== Homo sapiens RBM17 – Splicing factor 45 [Q96I25] (entries 1 to 258 of 774) ==

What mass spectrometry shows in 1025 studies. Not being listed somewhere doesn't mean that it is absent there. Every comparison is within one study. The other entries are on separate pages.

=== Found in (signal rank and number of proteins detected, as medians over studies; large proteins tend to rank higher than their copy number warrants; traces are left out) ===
• bone marrow mesenchymal progenitor cells	#250 of 3500 (1 study)
• HEK293T cells (Homo sapiens with Severe acute respiratory syndrome coronavirus 2)	#450 of 5200 (1 study)
• SEM cells	#620 of 8100 (1 study)
• CHME3 cells	#460 of 3800 (1 study)
• THP-1 macrophages (Homo sapiens with Vaccinia virus)	#640 of 7200 (1 study)
• KBM-7 cells	#770 of 7500 (1 study)
• HaCaT cells (Homo sapiens with Human alphaherpesvirus 1)	#710 of 5800 (1 study)
• fibroblasts (Homo sapiens with Human betaherpesvirus 5)	#780 of 6900 (1 study)
• N/TERT-1 keratinocytes	#800 of 6900 (1 study)
• cultured breast cell line	#810 of 6900 (1 study)
• 293T cells (Homo sapiens with Severe acute respiratory syndrome coronavirus 2)	#860 of 7600 (1 study)
• colon cancer cells	#780 of 6100 (1 study)
• giant cell tumor of bone cells	#840 of 7000 (1 study)
• cancer cell lines	#840 of 6900 (2 studies, 610 to 1100)
• SW1990 cells	#880 of 7000 (1 study)
• VL-17A cells	#820 of 6100 (1 study)
• Flp-In T-REx 293 cells	#970 of 8300 (1 study)
• Hep3B2.1-7 cells	#860 of 6600 (1 study)
• LP-1 cells	#980 of 8100 (1 study)
• HEL cells	#810 of 5500 (1 study)
• osteosarcoma cells	#920 of 7100 (1 study)
• iPSC-derived cardioids	#760 of 4600 (1 study)
• embryonic stem cells	#950 of 7100 (6 studies, 680 to 1400)
• OPM-2 cells	#1000 of 8100 (1 study)
• SNU-C5 cells (Homo sapiens with Escherichia coli)	#1100 of 9100 (1 study)
• Huh7 cells (Homo sapiens with MERS coronavirus)	#950 of 6900 (1 study)
• testis	#890 of 5700 (1 study)
• U1 cells (Homo sapiens with Human immunodeficiency virus 1)	#940 of 6400 (1 study)
• TIG-3 cells	#970 of 6700 (1 study)
• SNU-C5 cells	#1100 of 8000 (1 study)
• lymphoma cell lines	#1200 of 9100 (1 study)
• bone marrow mesenchymal stem cells	#1000 of 7100 (1 study)
• K029A cells	#990 of 6600 (1 study)
• neural stem cells	#1100 of 8400 (2 studies, 1100 to 1200)
• Flp-In 293 cells	#1100 of 7700 (1 study)
• MOLT-4 cells	#950 of 5600 (2 studies, 730 to 1200)
• trophectoderm-like cells	#1200 of 8600 (1 study)
• NCI-H660 cells	#1300 of 9500 (1 study)
• IMR-32 cells	#730 of 3200 (1 study)
• COR-L24 cells	#1200 of 8500 (1 study)
• AML cells	#1000 of 5800 (4 studies, 580 to 2000)
• OV231 cells	#1100 of 7200 (1 study)
• glioblastoma tumor	#750 of 3100 (1 study)
• breast	#1000 of 5900 (1 study)
• LS1034 cells	#1200 of 7900 (1 study)
• 1321N1 cells	#1400 of 11000 (1 study)
• embryoid bodies	#1200 of 7200 (1 study)
• CD34+ hematopoietic stem/progenitor cells	#1200 of 7000 (1 study)
• neural progenitor cells	#1200 of 7300 (3 studies, 810 to 1300)
• TEX cells	#1200 of 6800 (1 study)
• MAST109 cells	#1300 of 8700 (1 study)
• B-ALL cells	#600 of 1800 (1 study)
• NALM-6 cells	#1300 of 8100 (1 study)
• SU.86.86 cells	#1300 of 7900 (1 study)
• breast cell lines	#690 of 2300 (1 study)
• mobilized peripheral blood CD34+ cells	#1300 of 8300 (1 study)
• SKOV3-IP1 cells	#1100 of 6300 (1 study)
• NT2 cells	#1100 of 6100 (2 studies, 660 to 1600)
• A549 cells (Homo sapiens with Simian adenovirus Y25 with Severe acute respiratory syndrome coronavirus 2)	#1200 of 6400 (1 study)
• stem cell-derived cerebral organoids	#1100 of 5600 (1 study)
• VM-Cub-1 cells	#710 of 2400 (1 study)
• neuroblastoma cells	#760 of 2700 (2 studies, 130 to 1400)
• iPSC-derived neuronal cells	#1300 of 7600 (1 study)
• MCF7 and T47D cells	#1300 of 7400 (1 study)
• spleen	#840 of 3200 (1 study)
• A431 cells	#1300 of 7900 (3 studies, 950 to 1500)
• iPSC-derived neural cells	#1300 of 8300 (1 study)
• AsPC-1 cells	#1100 of 5300 (2 studies, 800 to 1400)
• iPSC-derived astrocytes (Homo sapiens with JC polyomavirus)	#1300 of 7600 (1 study)
• SNU-423 cells	#1200 of 6600 (1 study)
• acute myeloid leukemia cells	#980 of 4300 (1 study)
• osteoblasts	#1300 of 7100 (1 study)
• HEK293 Flp-In cells	#1400 of 8400 (1 study)
• leukemic stem/progenitor cells	#1300 of 7800 (1 study)
• neurons	#1200 of 5800 (1 study)
• SK-N-BE(2) cells	#1200 of 6600 (2 studies, 1100 to 1400)
• Mast97 cells	#1400 of 8700 (1 study)
• KM12 cells	#1200 of 5500 (2 studies, 1100 to 1200)
• T-ALL cells	#1100 of 4800 (2 studies, 970 to 1200)
• Huh7 cells (Homo sapiens with Severe acute respiratory syndrome coronavirus 2)	#1200 of 5900 (2 studies, 990 to 1400)
• HAP1 cells	#1300 of 7100 (11 studies, middle half 1200 to 1900)
• LS180 cells	#1600 of 11000 (1 study)
• SK-MEL-147 cells	#1400 of 8000 (1 study)
• Jurkat cells	#1200 of 5600 (19 studies, middle half 1100 to 1400)
• ventricular zone	#810 of 2600 (1 study)
• SW1710 cells	#800 of 2500 (1 study)
• T-REx-293 cells	#1300 of 7100 (2 studies, 1300 to 1400)
• KG-1a cells	#1200 of 6000 (1 study)
• B cells	#1100 of 4400 (2 studies, 940 to 1200)
• T2 cells	#1100 of 4700 (1 study)
• double-positive cells	#1200 of 5800 (1 study)
• MUTZ-3 cells	#1100 of 4200 (1 study)
• KG-1 cells	#1300 of 6000 (1 study)
• cultured cancer cells	#1500 of 8300 (1 study)
• KCNR cells	#1500 of 8700 (1 study)
• SF188 cells	#870 of 2800 (1 study)
• CD4+ T cells	#1200 of 5200 (4 studies, 760 to 1500)
• induced pluripotent stem cells	#1400 of 7200 (19 studies, middle half 1100 to 1600)
• OCI-Ly1 cells	#1500 of 7900 (1 study)
• KYSE-270 cells	#1500 of 8300 (1 study)
• Calu-3 cells	#1400 of 7400 (2 studies, 1100 to 1800)
• MEG-01 cells	#1400 of 7300 (2 studies, 960 to 1900)
• BLM cells	#1500 of 7700 (1 study)
• SK-N-BE(2) cells (Homo sapiens with Human alphaherpesvirus 3)	#1300 of 5600 (1 study)
• UT-7 cells	#1300 of 5900 (1 study)
• Kasumi-1 cells	#1100 of 4500 (3 studies, 650 to 1200)
• Calu-3 cells (Homo sapiens with Severe acute respiratory syndrome coronavirus 2)	#1500 of 7400 (3 studies, 1300 to 1900)
• CD8+ CAR-T cells	#1400 of 6400 (1 study)
• PEO1 cells	#1400 of 6300 (1 study)
• OVCAR-3 cells	#1500 of 7300 (3 studies, 1300 to 2400)
• BeWo b30 cells	#1100 of 4000 (1 study)
• MFM223 and MDA-MB-231 cells	#1400 of 6900 (1 study)
• MD55A3 cells	#1500 of 7700 (1 study)
• A2780 cells	#1400 of 6100 (4 studies, 1100 to 2000)
• Caco-2 cells	#1300 of 5200 (5 studies, 450 to 3100)
• HEL92.1.7 cells	#1300 of 5800 (1 study)
• H441 cells	#1500 of 7600 (3 studies, 1200 to 2400)
• SET-2 cells	#1300 of 5900 (1 study)
• MV4-11 cells	#1400 of 6300 (6 studies, 970 to 1600)
• MEL202 R625G-DEG cells	#1600 of 7900 (1 study)
• CD4+CCR6+ T cells	#1200 of 5000 (1 study)
• Huh7 cells (Homo sapiens with SARS coronavirus)	#1400 of 6500 (1 study)
• peripheral blood AML blasts	#1300 of 5500 (1 study)
• gastric cancer cell lines	#1500 of 7500 (1 study)
• A1847 cells	#1200 of 4400 (1 study)
• SCC13 cells	#1200 of 4400 (1 study)
• HPAC cells	#1400 of 6100 (1 study)
• NCI-H929 cells	#1700 of 8500 (1 study)
• synovial membrane	#1500 of 7000 (1 study)
• HMC3 cells	#1600 of 8100 (2 studies, 1400 to 1800)
• HaCaT cells	#1400 of 5800 (5 studies, 680 to 1900)
• LM2 cells	#1600 of 7400 (1 study)
• SeAx cells	#1100 of 3500 (1 study)
• D283 Med cells	#1800 of 9600 (1 study)
• U937 cells	#1300 of 5400 (6 studies, 920 to 1500)
• kidney organoids	#1100 of 3800 (2 studies, 160 to 2100)
• HEK293T cells	#1300 of 5400 (44 studies, middle half 1100 to 1600)
• ME-1 cells	#1400 of 5800 (1 study)
• Purkinje cells	#1100 of 3400 (1 study)
• MIA PaCa-2 cells	#1400 of 5600 (10 studies, middle half 1400 to 1500)
• Burkitt lymphoma tumor	#1300 of 4900 (1 study)
• K562 cells	#1400 of 5900 (23 studies, middle half 1300 to 1600)
• OCI-AML2 cells	#1300 of 5200 (2 studies, 1100 to 1600)
• UM-UC-3 cells	#1200 of 4100 (2 studies, 900 to 1500)
• OCI-AML5 cells	#1400 of 5900 (1 study)
• 143B cells	#1300 of 4500 (1 study)
• tumor	#1500 of 6200 (1 study)
• Caco-2 cells (Homo sapiens with Severe acute respiratory syndrome coronavirus 2)	#1300 of 5100 (4 studies, 920 to 1600)
• naive T cells	#1400 of 5400 (1 study)
• mesangial cells	#1600 of 6800 (1 study)
• OECM-1 cells	#1600 of 6700 (1 study)
• aortic endothelial cells	#1800 of 8600 (1 study)
• MKL-1 cells (Homo sapiens with Merkel cell polyomavirus)	#1200 of 3900 (1 study)
• telencephalic organoids	#1500 of 5900 (1 study)
• HEK293 cells	#1500 of 6000 (45 studies, middle half 1000 to 1800)
• EOL-1 cells	#1500 of 5900 (1 study)
• prostate cancer cells	#1600 of 7100 (3 studies, 880 to 1800)
• iPSC-derived retinal pigment epithelium	#1700 of 7600 (1 study)
• BT-474 cells	#1500 of 5800 (4 studies, 970 to 1900)
• SH-SY5Y cells	#1700 of 7500 (12 studies, middle half 1400 to 1800)
• AGS cells	#1400 of 5300 (3 studies, 1400 to 2100)
• RKO cells	#1400 of 5200 (9 studies, middle half 1000 to 1800)
• HT-1080 cells	#1400 of 5000 (5 studies, 1100 to 2400)
• OCI cells	#1000 of 2900 (1 study)
• colon organoids	#1700 of 7500 (1 study)
• EBC-1 cells	#1400 of 5000 (2 studies, 1000 to 1700)
• HCT-15 cells	#1500 of 5900 (2 studies)
• mammary epithelial and breast cancer cell lines	#1300 of 4300 (1 study)
• medulloblastoma tumor	#1800 of 8300 (1 study)
• fibroblasts	#1700 of 7300 (3 studies, 1300 to 2100)
• NLF cells	#1200 of 3600 (1 study)
• JeKo-1 cells	#1500 of 5500 (1 study)
• TT cells	#1800 of 8100 (1 study)
• NCI-H23 cells	#1500 of 5400 (2 studies, 1100 to 1800)
• H1792 cells	#1100 of 2900 (1 study)
• A549-ACE2 cells	#1500 of 5700 (3 studies, 1300 to 2400)
• NCI-H292 cells	#1500 of 6000 (1 study)
• HCT116 cells	#1400 of 5300 (33 studies, middle half 1200 to 1800)
• HLE-B3 cells	#1400 of 4600 (1 study)
• Hs 578T cells	#1500 of 5600 (2 studies, 1300 to 1700)
• HFFF-TERT fibroblasts	#1700 of 6900 (2 studies, 1400 to 1900)
• A549-ACE2 cells (Homo sapiens with Severe acute respiratory syndrome coronavirus 2)	#1500 of 5700 (3 studies, 1200 to 2100)
• brain endothelial cells	#1900 of 8500 (1 study)
• 293T cells	#1500 of 5400 (2 studies, 860 to 2100)
• CD4+ CAR-T cells	#1400 of 5100 (1 study)
• HFFF-TERT fibroblasts (Homo sapiens with Vaccinia virus)	#1700 of 6900 (2 studies, 1400 to 1900)
• SW480 cells	#1700 of 6700 (8 studies, middle half 1500 to 1800)
• SK-BR-3 cells	#1500 of 5700 (2 studies, 1200 to 1900)
• SK-MEL-239 cells	#1400 of 4700 (1 study)
• RD cells (Homo sapiens with Enterovirus A71)	#1000 of 2600 (1 study)
• LNCaP AI cells	#1700 of 6700 (1 study)
• NB1 cells	#1900 of 8300 (2 studies, 1700 to 2000)
• EA.hy926 cells	#1800 of 7900 (2 studies, 1700 to 1900)
• SW620 cells	#1700 of 6700 (4 studies, 1300 to 1700)
• PSN1 cells	#1900 of 8900 (1 study)
• OKF6/TERT1 cells	#1300 of 4100 (1 study)
• dermal microvascular endothelial cells	#1700 of 6700 (2 studies, 1500 to 1900)
• SIG-M5 cells	#1600 of 5800 (1 study)
• kidney tubular epithelial cells	#2000 of 9200 (1 study)
• AC16 cells	#1700 of 6500 (2 studies, 1600 to 1700)
• 1BR3-hTERT cells	#1800 of 7400 (1 study)
• iPSC-derived neurons	#1700 of 6800 (6 studies, 1100 to 3600)
• pancreatic cancer cells	#1600 of 6300 (3 studies, 1200 to 2000)
• LUHMES cells	#1400 of 4700 (2 studies, 1400 to 1500)
• lentoid bodies	#1900 of 8700 (1 study)
• AC16 cells (Homo sapiens with Severe acute respiratory syndrome coronavirus 2)	#1400 of 4400 (1 study)
• memory T cells	#1500 of 5500 (1 study)
• pluripotent stem cells	#1600 of 5600 (1 study)
• MDA-MB-231-LM2 cells	#1600 of 5600 (1 study)
• cortical plate	#1100 of 2600 (1 study)
• SD-1 cells	#1600 of 5700 (1 study)
• THP-1 cells	#1500 of 5100 (15 studies, middle half 1200 to 2100)
• hTERT RPE-1 cells	#1800 of 7100 (3 studies, 1700 to 2800)
• naive pluripotent stem cells	#1400 of 4300 (1 study)
• RS4;11 cells	#1600 of 5800 (1 study)
• LPS141 cells	#1700 of 6600 (1 study)
• SK-MEL-2 cells	#1700 of 6600 (1 study)
• MM.1S cells	#1600 of 5600 (8 studies, middle half 1400 to 2000)
• SUP-T1 cells	#1100 of 2700 (2 studies, 940 to 1300)
• cancer-associated fibroblasts	#1700 of 6700 (2 studies, 1700 to 1800)
• colorectal cancer organoids	#1700 of 6200 (3 studies, 1200 to 3000)
• A549 cells (Homo sapiens with Influenza A virus)	#1800 of 7100 (4 studies, 930 to 2700)
• T24 cells	#1600 of 5700 (3 studies, 1200 to 2000)
• HT-29 cells	#1800 of 7100 (6 studies, 1500 to 2700)
• PeTa cells	#1300 of 3700 (1 study)
• lung endothelial cells	#2000 of 8500 (1 study)
• kidney endothelial cells	#2000 of 8500 (1 study)
• WaGa cells (Homo sapiens with Merkel cell polyomavirus)	#1400 of 4200 (1 study)
• hematopoietic stem cells	#1300 of 3500 (1 study)
• NB4 cells	#1700 of 6000 (1 study)
• RH36 cells	#1400 of 4300 (1 study)
• HFFF-TERT fibroblasts (Homo sapiens with human cytomegalovirus)	#1700 of 5800 (1 study)
• imBMEP-A cells	#1300 of 3500 (1 study)
• astrocytes (Homo sapiens with Human immunodeficiency virus 1 with Severe acute respiratory syndrome coronavirus 2)	#1600 of 5600 (1 study)
• LOUCY cells	#1300 of 3600 (1 study)
• pericytes (Homo sapiens with Severe acute respiratory syndrome coronavirus 2)	#1800 of 6500 (1 study)
• HepG2 cells	#1700 of 5800 (19 studies, middle half 1300 to 2000)
• NCI-H1975 cells	#1600 of 5500 (2 studies, 1500 to 1800)
• KM12SM cells	#1800 of 6700 (1 study)
• HPNE cells	#1500 of 4900 (1 study)
• fibroblasts (Homo sapiens with human cytomegalovirus)	#1800 of 6600 (1 study)
• A549 cells	#1800 of 6300 (26 studies, middle half 1500 to 1900)
• hESC-derived organoids	#1900 of 7200 (1 study)
• Huh7 cells	#1900 of 7400 (9 studies, middle half 1500 to 2000)
• JJN-3 cells	#2000 of 8400 (1 study)
• medulloblastoma	#1900 of 7700 (2 studies, 1700 to 2100)
• peripheral blood leukemia cells	#1700 of 5600 (3 studies, 1300 to 1700)
• renal proximal tubular epithelial cells (Homo sapiens with BK polyomavirus)	#1900 of 7500 (1 study)
• GSC456 glioblastoma stem cells	#1900 of 7000 (1 study)
• MCF-7 cells	#1600 of 5200 (26 studies, middle half 1400 to 1900)
• T cells	#1400 of 3900 (6 studies, 970 to 1700)
• HD-MB03 cells	#1500 of 4300 (2 studies, 1100 to 1800)
• HK-2 cells (Homo sapiens with Severe acute respiratory syndrome coronavirus 2)	#1500 of 4300 (1 study)
• QBI-293 cells	#1900 of 7000 (1 study)
• ML-2 cells	#1700 of 5800 (1 study)
• A-498 cells	#1900 of 7400 (1 study)
• 22Rv1 cells	#1600 of 5100 (8 studies, middle half 1500 to 1900)
• peripheral blood leukocytes	#1400 of 4100 (1 study)